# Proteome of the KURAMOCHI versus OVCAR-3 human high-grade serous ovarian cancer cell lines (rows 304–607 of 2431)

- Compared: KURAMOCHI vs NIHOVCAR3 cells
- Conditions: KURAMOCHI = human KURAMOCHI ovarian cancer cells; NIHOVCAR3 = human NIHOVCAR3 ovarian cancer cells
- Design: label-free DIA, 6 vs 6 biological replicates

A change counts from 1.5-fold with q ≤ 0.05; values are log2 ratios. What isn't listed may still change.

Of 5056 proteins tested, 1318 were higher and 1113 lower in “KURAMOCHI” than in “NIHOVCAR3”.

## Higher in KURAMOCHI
Guanylate-binding protein 1 (GBP1): +2.7, 6/6 agree; Annexin A4 (ANXA4): +2.7, 6/6 agree; Arylsulfatase B (ARSB): +2.6, 6/6 agree; Engulfment and cell motility protein 2 (ELMO2): +2.6, 6/6 agree; N-sulphoglucosamine sulphohydrolase (SGSH): +2.6, 6/6 agree; Sclerostin domain-containing protein 1 (SOSTDC1): +2.6, 6/6 agree; Syntaxin-12 (STX12): +2.6, 6/6 agree; Glutaminyl-peptide cyclotransferase-like protein (QPCTL): +2.6, 6/6 agree; Acylphosphatase-2 (ACYP2): +2.6, 6/6 agree; Serine/threonine-protein kinase D2 (PRKD2): +2.6, 6/6 agree; Myosin light chain kinase, smooth muscle (MYLK): +2.6, 6/6 agree; Glutathione S-transferase Mu 3 (GSTM3): +2.5, 6/6 agree; Mannose-P-dolichol utilization defect 1 protein (MPDU1): +2.5, 6/6 agree; Integral membrane protein 2B (ITM2B): +2.5, 6/6 agree; 5'-nucleotidase (NT5E): +2.5, 6/6 agree; Tropomyosin alpha-1 chain (TPM1): +2.5, 6/6 agree; Sugar phosphate exchanger 3 (SLC37A3): +2.5, 6/6 agree; Adenylyl cyclase-associated protein 2 (CAP2): +2.5, 6/6 agree; Isobutyryl-CoA dehydrogenase, mitochondrial (ACAD8): +2.5, 6/6 agree; Sushi domain-containing protein 2 (SUSD2): +2.4, 6/6 agree; E3 ubiquitin-protein ligase Midline-1 (MID1): +2.4, 6/6 agree; Nexilin (NEXN): +2.4, 6/6 agree; Serum paraoxonase/arylesterase 2 (PON2): +2.4, 6/6 agree; Excitatory amino acid transporter 1 (SLC1A3): +2.4, 6/6 agree; NADH-cytochrome b5 reductase 3 (CYB5R3): +2.4, 6/6 agree.
F-actin-uncapping protein LRRC16A (CARMIL1): +2.4, 6/6 agree; Basement membrane-specific heparan sulfate proteoglycan core protein (HSPG2): +2.4, 6/6 agree; Mammalian ependymin-related protein 1 (EPDR1): +2.4, 6/6 agree; Four and a half LIM domains protein 3 (FHL3): +2.4, 6/6 agree; Phosphoribosylformylglycinamidine synthase (PFAS): +2.4, 6/6 agree; D-beta-hydroxybutyrate dehydrogenase, mitochondrial (BDH1): +2.4, 6/6 agree; SH3 domain-binding glutamic acid-rich-like protein 3 (SH3BGRL3): +2.3, 6/6 agree; CD109 antigen (CD109): +2.3, 6/6 agree; Protein-glutamine gamma-glutamyltransferase 2 (TGM2): +2.3, 6/6 agree; Mitochondrial fission 1 protein (FIS1): +2.3, 6/6 agree; Antiviral innate immune response effector IFIT1 (IFIT1): +2.3, 6/6 agree; Prostaglandin G/H synthase 1 (PTGS1): +2.3, 6/6 agree; Oxidation resistance protein 1 (OXR1): +2.3, 6/6 agree; Aspartyl/asparaginyl beta-hydroxylase (ASPH): +2.3, 6/6 agree; Phosphatidylinositol 5-phosphate 4-kinase type-2 alpha (PIP4K2A): +2.3, 6/6 agree; Septin-10 (SEPTIN10): +2.3, 6/6 agree; CYFIP-related Rac1 interactor B (CYRIB): +2.3, 6/6 agree; DnaJ homolog subfamily B member 4 (DNAJB4): +2.2, 6/6 agree; Isochorismatase domain-containing protein 2 (ISOC2): +2.2, 6/6 agree; Prolyl 4-hydroxylase subunit alpha-2 (P4HA2): +2.2, 6/6 agree; Echinoderm microtubule-associated protein-like 2 (EML2): +2.2, 6/6 agree; Ephrin-B1 (EFNB1): +2.2, 6/6 agree; Calcyphosin (CAPS): +2.2, 6/6 agree; Signal transducer and activator of transcription 1-alpha/beta (STAT1): +2.2, 6/6 agree; Thiol S-methyltransferase TMT1A (TMT1A): +2.2, 6/6 agree.
TRIO and F-actin-binding protein (TRIOBP): +2.2, 6/6 agree; WD repeat-containing protein 91 (WDR91): +2.2, 6/6 agree; Mitochondrial potassium channel ATP-binding subunit (ABCB8): +2.1, 6/6 agree; Glycogen phosphorylase, liver form (PYGL): +2.1, 6/6 agree; Rho guanine nucleotide exchange factor 40 (ARHGEF40): +2.1, 6/6 agree; UPF0598 protein C8orf82 (C8orf82): +2.1, 6/6 agree; PALM2-AKAP2 fusion protein (PALM2AKAP2): +2.1, 6/6 agree; Threonine synthase-like 1 (THNSL1): +2.1, 6/6 agree; Guanine nucleotide-binding protein G(I)/G(S)/G(O) subunit gamma-12 (GNG12): +2.1, 6/6 agree; Breast cancer anti-estrogen resistance protein 3 (BCAR3): +2.1, 6/6 agree; Enoyl-CoA delta isomerase 2 (ECI2): +2.1, 6/6 agree; Kinesin light chain 4 (KLC4): +2.1, 6/6 agree; Endothelial protein C receptor (PROCR): +2.1, 6/6 agree; Peroxisomal acyl-coenzyme A oxidase 3 (ACOX3): +2.1, 6/6 agree; Ribosomal protein S6 kinase alpha-1 (RPS6KA1): +2.1, 6/6 agree; Presequence protease, mitochondrial (PITRM1): +2.1, 6/6 agree; Cell surface glycoprotein MUC18 (MCAM): +2.1, 6/6 agree; NAD kinase 2, mitochondrial (NADK2): +2.1, 6/6 agree; Calponin-3 (CNN3): +2.1, 6/6 agree; AMP deaminase 2 (AMPD2): +2.1, 6/6 agree; Testin (TES): +2.1, 6/6 agree; Sterile alpha motif domain-containing protein 9 (SAMD9): +2.1, 6/6 agree; Medium-chain specific acyl-CoA dehydrogenase, mitochondrial (ACADM): +2.0, 6/6 agree; Carbonic anhydrase-related protein (CA8): +2.0, 6/6 agree; Cysteine and glycine-rich protein 1 (CSRP1): +2.0, 6/6 agree.
Pleckstrin homology domain-containing family O member 2 (PLEKHO2): +2.0, 6/6 agree; Probable N-acetyltransferase 14 (NAT14): +2.0, 6/6 agree; Axin interactor, dorsalization-associated protein (AIDA): +2.0, 6/6 agree; Nectin-2 (NECTIN2): +2.0, 6/6 agree; Target of Myb1 membrane trafficking protein (TOM1): +2.0, 6/6 agree; Propionyl-CoA carboxylase alpha chain, mitochondrial (PCCA): +2.0, 6/6 agree; Actin, alpha skeletal muscle (ACTA1): +2.0, 6/6 agree; Lysosome membrane protein 2 (SCARB2): +2.0, 6/6 agree; ATP-dependent 6-phosphofructokinase, platelet type (PFKP): +2.0, 6/6 agree; Succinyl-CoA:3-ketoacid coenzyme A transferase 1, mitochondrial (OXCT1): +2.0, 6/6 agree; Tropomyosin beta chain (TPM2): +2.0, 6/6 agree; Sec1 family domain-containing protein 1 (SCFD1): +2.0, 6/6 agree; Glutathione S-transferase kappa 1 (GSTK1): +2.0, 6/6 agree; CD81 antigen (CD81): +2.0, 6/6 agree; Hydroxymethylglutaryl-CoA lyase, mitochondrial (HMGCL): +2.0, 6/6 agree; Sickle tail protein homolog (KIAA1217): +2.0, 6/6 agree; Centrosomal protein of 41 kDa (CEP41): +2.0, 6/6 agree; Elongin-A (ELOA): +2.0, 6/6 agree; Astrocytic phosphoprotein PEA-15 (PEA15): +2.0, 6/6 agree; Phospholysine phosphohistidine inorganic pyrophosphate phosphatase (LHPP): +2.0, 6/6 agree; Oxaloacetate tautomerase FAHD2A, mitochondrial (FAHD2A): +2.0, 6/6 agree; Dynamin-2 (DNM2): +1.9, 6/6 agree; Glutathione synthetase (GSS): +1.9, 6/6 agree; Fructose-bisphosphate aldolase C (ALDOC): +1.9, 6/6 agree; Growth factor receptor-bound protein 10 (GRB10): +1.9, 6/6 agree.
Moesin (MSN): +1.9, 6/6 agree; Copper transport protein ATOX1 (ATOX1): +1.9, 6/6 agree; HEAT repeat-containing protein 5A (HEATR5A): +1.9, 6/6 agree; Transmembrane protein 14C (TMEM14C): +1.9, 6/6 agree; Tropomyosin alpha-4 chain (TPM4): +1.9, 6/6 agree; Zinc finger ZZ-type and EF-hand domain-containing protein 1 (ZZEF1): +1.9, 6/6 agree; Cyclin-Y (CCNY): +1.9, 6/6 agree.

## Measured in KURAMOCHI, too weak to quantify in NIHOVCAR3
D-glutamate cyclase, mitochondrial (DGLUCY): 6/6 replicates; Receptor for retinol uptake STRA6 (STRA6): 6/6 replicates; Adenosylhomocysteinase 3 (AHCYL2): 6/6 replicates; Acyl-coenzyme A diphosphatase FITM2 (FITM2): 5/6 replicates; Peptide-N(4)-(N-acetyl-beta-glucosaminyl)asparagine amidase (NGLY1): 6/6 replicates; Interferon regulatory factor 9 (IRF9): 6/6 replicates; Nuclear receptor coactivator 7 (NCOA7): 6/6 replicates; CD44 antigen (CD44): 6/6 replicates.
Myogenesis-regulating glycosidase (MYORG): 6/6 replicates; Dedicator of cytokinesis protein 1 (DOCK1): 6/6 replicates; Branched-chain alpha-ketoacid dehydrogenase kinase (BCKDK): 6/6 replicates; Copine-4 (CPNE4): 6/6 replicates; Malonate--CoA ligase ACSF3, mitochondrial (ACSF3): 5/6 replicates; Sulfotransferase 1A3 (SULT1A3/SULT1A4): 6/6 replicates; ATP-binding cassette sub-family C member 4 (ABCC4): 6/6 replicates; Voltage-dependent calcium channel subunit alpha-2/delta-1 (CACNA2D1): 6/6 replicates.
GMP reductase 1 (GMPR): 6/6 replicates; Cytoplasmic dynein 2 heavy chain 1 (DYNC2H1): 6/6 replicates; Signal transducer and activator of transcription 6 (STAT6): 5/6 replicates; Low density lipoprotein receptor adapter protein 1 (LDLRAP1): 5/6 replicates; Major facilitator superfamily domain-containing protein 3 (MFSD3): 6/6 replicates; Retrotransposon-derived protein PEG10 (PEG10): 6/6 replicates; Phosphorylase b kinase regulatory subunit alpha, liver isoform (PHKA2): 5/6 replicates; Rho GTPase-activating protein 18 (ARHGAP18): 5/6 replicates.
Sorting nexin-7 (SNX7): 5/6 replicates; Cytochrome P450 1B1 (CYP1B1): 6/6 replicates; Serine/threonine-protein kinase DCLK1 (DCLK1): 5/6 replicates; Ubiquitin carboxyl-terminal hydrolase 28 (USP28): 6/6 replicates; Y-box-binding protein 2 (YBX2): 6/6 replicates; Guanidinoacetate N-methyltransferase (GAMT): 6/6 replicates; Thioredoxin-interacting protein (TXNIP): 6/6 replicates; Trans-3-hydroxy-L-proline dehydratase (L3HYPDH): 6/6 replicates.
AN1-type zinc finger protein 1 (ZFAND1): 6/6 replicates; Coiled-coil and C2 domain-containing protein 1B (CC2D1B): 6/6 replicates; Leucine-rich repeat-containing protein 14 (LRRC14): 6/6 replicates; Aldo-keto reductase family 1 member C3 (AKR1C3): 6/6 replicates; Serine/threonine-protein kinase 11-interacting protein (STK11IP): 6/6 replicates; ETS domain-containing transcription factor ERF (ERF): 5/6 replicates; 2'-5'-oligoadenylate synthase 1 (OAS1): 6/6 replicates; Transmembrane protein 59 (TMEM59): 6/6 replicates.
Porphobilinogen deaminase (HMBS): 5/6 replicates; Slit homolog 2 protein (SLIT2): 6/6 replicates; Gamma-glutamylaminecyclotransferase (GGACT): 5/6 replicates; RanBP-type and C3HC4-type zinc finger-containing protein 1 (RBCK1): 5/6 replicates; SUN domain-containing protein 2 (SUN2): 6/6 replicates; CD99 antigen (CD99): 6/6 replicates; Protein FAM107B (FAM107B): 6/6 replicates; Succinate dehydrogenase assembly factor 2, mitochondrial (SDHAF2): 6/6 replicates.
Protein cereblon (CRBN): 6/6 replicates; Sulfate transporter (SLC26A2): 6/6 replicates; Transmembrane protein 120A (TMEM120A): 6/6 replicates; Dynamin-1 (DNM1): 6/6 replicates; ATP-dependent (S)-NAD(P)H-hydrate dehydratase (NAXD): 5/6 replicates; Histone H1.1 (H1-1): 6/6 replicates; Frizzled-6 (FZD6): 6/6 replicates; Raftlin (RFTN1): 5/6 replicates.
Synaptojanin-2 (SYNJ2): 6/6 replicates; Solute carrier family 12 member 9 (SLC12A9): 6/6 replicates; Single-stranded DNA-binding protein 3 (SSBP3): 6/6 replicates; B-cell receptor-associated protein 29 (BCAP29): 6/6 replicates; Hepatoma-derived growth factor-related protein 3 (HDGFL3): 5/6 replicates; NFX1-type zinc finger-containing protein 1 (ZNFX1): 5/6 replicates; Nuclear factor 1 A-type (NFIA): 5/6 replicates; Protein adenylyltransferase SelO, mitochondrial (SELENOO): 5/6 replicates.
Translocator protein (TSPO): 6/6 replicates; Mitogen-activated protein kinase 9 (MAPK9): 6/6 replicates; Prostamide/prostaglandin F synthase (PRXL2B): 6/6 replicates; Girdin (CCDC88A): 6/6 replicates; Reticulophagy regulator 2 (RETREG2): 5/6 replicates; Rab11 family-interacting protein 5 (RAB11FIP5): 6/6 replicates; Coiled-coil domain-containing protein 80 (CCDC80): 6/6 replicates; Protein phosphatase 1 regulatory subunit 21 (PPP1R21): 6/6 replicates.
Nuclear distribution protein nudE homolog 1 (NDE1): 5/6 replicates; Protein phosphatase 1 regulatory subunit 12C (PPP1R12C): 6/6 replicates; Protein capicua homolog (CIC): 6/6 replicates; Syntaxin-18 (STX18): 6/6 replicates; ATP-binding cassette sub-family D member 1 (ABCD1): 6/6 replicates; ATP-dependent RNA helicase DDX19B (DDX19B): 5/6 replicates; Protein FAM210B, mitochondrial (FAM210B): 6/6 replicates; Tyrosine-protein kinase Fyn (FYN): 5/6 replicates.
Rho GTPase-activating protein 21 (ARHGAP21): 6/6 replicates; Endosomal/lysosomal proton channel TMEM175 (TMEM175): 6/6 replicates.

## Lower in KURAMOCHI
Microtubule cross-linking factor 1 (MTCL1): -2.1, 3/3 agree; Programmed cell death protein 2-like (PDCD2L): -2.1, 6/6 agree; Carnitine O-palmitoyltransferase 1, liver isoform (CPT1A): -2.1, 6/6 agree; Transcription elongation factor SPT5 (SUPT5H): -2.1, 6/6 agree; Probable ATP-dependent RNA helicase DDX47 (DDX47): -2.1, 6/6 agree; Transcription elongation factor SPT4 (SUPT4H1): -2.1, 6/6 agree; Angio-associated migratory cell protein (AAMP): -2.1, 6/6 agree; Kanadaptin (SLC4A1AP): -2.1, 6/6 agree; DNA mismatch repair protein Msh3 (MSH3): -2.0, 3/3 agree; Ferroptosis suppressor protein 1 (AIFM2): -2.0, 6/6 agree; Homeobox protein Hox-B6 (HOXB6): -2.0, 3/3 agree; Lipolysis-stimulated lipoprotein receptor (LSR): -2.0, 6/6 agree; Leukocyte surface antigen CD47 (CD47): -2.0, 6/6 agree; Large neutral amino acids transporter small subunit 1 (SLC7A5): -2.0, 6/6 agree; Protein Smaug homolog 2 (SAMD4B): -2.0, 6/6 agree; Alpha-1,3/1,6-mannosyltransferase ALG2 (ALG2): -2.0, 6/6 agree; Importin subunit alpha-5 (KPNA1): -2.0, 6/6 agree; SWI/SNF-related matrix-associated actin-dependent regulator of chromatin subfamily A member 1 (SMARCA1): -2.0, 6/6 agree; Dimethyladenosine transferase (DIMT1): -2.0, 2/2 agree; Kelch-like protein 14 (KLHL14): -2.0, 6/6 agree; Teneurin-3 (TENM3): -2.0, 6/6 agree; RNA polymerase II-associated protein 1 (RPAP1): -2.0, 6/6 agree; Solute carrier family 12 member 2 (SLC12A2): -2.0, 6/6 agree; Rho guanine nucleotide exchange factor 10 (ARHGEF10): -1.9, 2/2 agree; Integrator complex subunit 11 (INTS11): -1.9, 5/5 agree; NTF2-related export protein 2 (NXT2): -1.9, 3/3 agree; Proline-rich protein 36 (PRR36): -1.9, 2/2 agree; FMR1-interacting protein NUFIP2 (NUFIP2): -1.9, 6/6 agree.
Cystathionine beta-synthase (CBS): -1.9, 6/6 agree; WD repeat and HMG-box DNA-binding protein 1 (WDHD1): -1.9, 5/5 agree; G1/S-specific cyclin-D1 (CCND1): -1.9, 2/2 agree; Large subunit GTPase 1 homolog (LSG1): -1.9, 6/6 agree; Ribonucleoside-diphosphate reductase subunit M2 (RRM2): -1.9, 6/6 agree; Aurora kinase A (AURKA): -1.9, 3/3 agree; Protein archease (ZBTB8OS): -1.9, 5/5 agree; Tyrosine-protein kinase Blk (BLK): -1.9, 3/3 agree; Very long chain fatty acid elongase 5 (ELOVL5): -1.9, 4/4 agree; CBP80/20-dependent translation initiation factor (CTIF): -1.9, 6/6 agree; A-kinase anchor protein 1, mitochondrial (AKAP1): -1.9, 5/5 agree; Phosphatidylinositol-3-phosphate phosphatase MTMR1 (MTMR1): -1.9, 3/3 agree; Mitochondrial import inner membrane translocase subunit TIM50 (TIMM50): -1.9, 6/6 agree; Unconventional myosin-Vc (MYO5C/MYO5B/MYO5A): -1.9, 2/2 agree; Merlin (NF2): -1.8, 5/5 agree; Jupiter microtubule associated homolog 1 (JPT1): -1.8, 6/6 agree; U3 small nucleolar RNA-associated protein 25 homolog (UTP25): -1.8, 6/6 agree; WD repeat-containing protein 3 (WDR3): -1.8, 6/6 agree; Peroxisomal acyl-coenzyme A oxidase 1 (ACOX1): -1.8, 6/6 agree; Peptidyl-prolyl cis-trans isomerase D (PPID): -1.8, 6/6 agree; Transmembrane protein 33 (TMEM33): -1.8, 6/6 agree; WD repeat-containing protein 46 (WDR46): -1.8, 5/5 agree; Probable ATP-dependent RNA helicase DDX49 (DDX49): -1.8, 5/5 agree; Cell cycle and apoptosis regulator protein 2 (CCAR2): -1.8, 6/6 agree; Putative E3 ubiquitin-protein ligase UBR7 (UBR7): -1.8, 3/3 agree; Poly(ADP-ribose) glycohydrolase (PARG): -1.8, 2/2 agree; Integrator complex subunit 9 (INTS9): -1.8, 5/5 agree; Pumilio homolog 3 (PUM3): -1.8, 6/6 agree.
Leucine-rich repeat-containing protein 20 (LRRC20): -1.8, 3/3 agree; ATP-dependent RNA helicase DDX50 (DDX50): -1.8, 6/6 agree; SHC SH2 domain-binding protein 1 (SHCBP1): -1.8, 2/2 agree; Protein LLP homolog (LLPH): -1.8, 4/4 agree; (E3-independent) E2 ubiquitin-conjugating enzyme (UBE2O): -1.8, 6/6 agree; Periodic tryptophan protein 1 homolog (PWP1): -1.8, 5/6 agree; Caspase-7 (CASP7): -1.8, 6/6 agree; Mediator of RNA polymerase II transcription subunit 1 (MED1): -1.8, 6/6 agree; Cytohesin-3 (CYTH3): -1.8, 5/5 agree; MYG1 exonuclease (MYG1): -1.8, 6/6 agree; Transducin beta-like protein 3 (TBL3): -1.8, 6/6 agree; Desmocollin-2 (DSC2): -1.7, 5/5 agree; tRNA (uracil-5-)-methyltransferase homolog A (TRMT2A): -1.7, 4/4 agree; U4/U6 small nuclear ribonucleoprotein Prp31 (PRPF31): -1.7, 6/6 agree; Nucleolar protein 11 (NOL11): -1.7, 6/6 agree; Protein LTV1 homolog (LTV1): -1.7, 6/6 agree; ATPase family gene 2 protein homolog B (AFG2B): -1.7, 5/5 agree; BRCA2 and CDKN1A-interacting protein (BCCIP): -1.7, 6/6 agree; Ubiquitin-associated protein 2 (UBAP2): -1.7, 6/6 agree; Exportin-7 (XPO7): -1.7, 6/6 agree; SH2 domain-containing protein 4A (SH2D4A): -1.7, 2/2 agree; NADH dehydrogenase [ubiquinone] 1 subunit C2 (NDUFC2): -1.7, 6/6 agree; Arfaptin-2 (ARFIP2): -1.7, 5/5 agree; Presenilin-associated rhomboid-like protein, mitochondrial (PARL): -1.7, 5/5 agree; Dephospho-CoA kinase domain-containing protein (DCAKD): -1.7, 2/2 agree; Chromatin-remodeling ATPase INO80 (INO80): -1.7, 6/6 agree; ATP-dependent 6-phosphofructokinase, muscle type (PFKM): -1.7, 6/6 agree; Mothers against decapentaplegic homolog 3 (SMAD3): -1.7, 3/3 agree.
Receptor-type tyrosine-protein phosphatase eta (PTPRJ): -1.7, 6/6 agree; Tetratricopeptide repeat protein 28 (TTC28): -1.7, 3/3 agree; Lipopolysaccharide-responsive and beige-like anchor protein (LRBA): -1.7, 6/6 agree; GTPase Era, mitochondrial (ERAL1): -1.7, 6/6 agree; Probable ATP-dependent RNA helicase DDX5 (DDX5): -1.7, 6/6 agree; Kinesin-like protein KIF23 (KIF23): -1.7, 6/6 agree; mRNA cap guanine-N(7) methyltransferase (RNMT): -1.7, 6/6 agree; Protein O-mannosyl-transferase TMTC3 (TMTC3): -1.7, 6/6 agree; Calpain-5 (CAPN5): -1.7, 4/4 agree; Hypoxia-inducible factor 1-alpha inhibitor (HIF1AN): -1.7, 6/6 agree; 52 kDa repressor of the inhibitor of the protein kinase (THAP12): -1.7, 2/2 agree; V-type proton ATPase subunit B, brain isoform (ATP6V1B2): -1.7, 6/6 agree; Amino acid transporter heavy chain SLC3A2 (SLC3A2): -1.7, 6/6 agree; pre-rRNA 2'-O-ribose RNA methyltransferase FTSJ3 (FTSJ3): -1.6, 6/6 agree; Rac GTPase-activating protein 1 (RACGAP1): -1.6, 6/6 agree; CCR4-NOT transcription complex subunit 3 (CNOT3): -1.6, 6/6 agree; Small subunit processome component 20 homolog (UTP20): -1.6, 6/6 agree; UPF0690 protein C1orf52 (C1orf52): -1.6, 6/6 agree; HEAT repeat-containing protein 1 (HEATR1): -1.6, 6/6 agree; Lanosterol 14-alpha demethylase (CYP51A1): -1.6, 6/6 agree; Serine/threonine-protein phosphatase 2A 65 kDa regulatory subunit A beta isoform (PPP2R1B): -1.6, 6/6 agree; Condensin-2 complex subunit D3 (NCAPD3): -1.6, 2/2 agree; Vacuolar protein sorting-associated protein 37A (VPS37A): -1.6, 6/6 agree.

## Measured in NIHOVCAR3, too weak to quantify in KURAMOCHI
Histone deacetylase 8 (HDAC8): 6/6 replicates; Tight junction protein ZO-3 (TJP3): 5/6 replicates; Protein SPT2 homolog (SPTY2D1): 6/6 replicates; Ephrin type-A receptor 1 (EPHA1): 6/6 replicates; Cerebellar degeneration-related protein 2-like (CDR2L): 6/6 replicates; Mitogen-activated protein kinase 8 (MAPK8): 5/6 replicates; Sodium bicarbonate cotransporter 3 (SLC4A7): 6/6 replicates; Monocarboxylate transporter 2 (SLC16A7): 5/6 replicates.